# BT_2038 (Cation efflux system protein) in Bacteroides thetaiotaomicron

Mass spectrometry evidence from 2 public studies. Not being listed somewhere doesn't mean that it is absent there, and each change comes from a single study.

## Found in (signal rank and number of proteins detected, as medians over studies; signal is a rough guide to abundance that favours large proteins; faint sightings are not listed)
- cultured cells — #850 of 1800 (2 studies, 600 to 1100)

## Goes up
- whole cells of Bacteroides thetaiotaomicron VPI-5482; rokA (glucokinase) deletion vs wild type: 1.9-fold (n=5)
- whole cells of Bacteroides thetaiotaomicron VPI-5482; rokA deletion in ppGpp0 background vs ppGpp0 alone: 2-fold (n=6)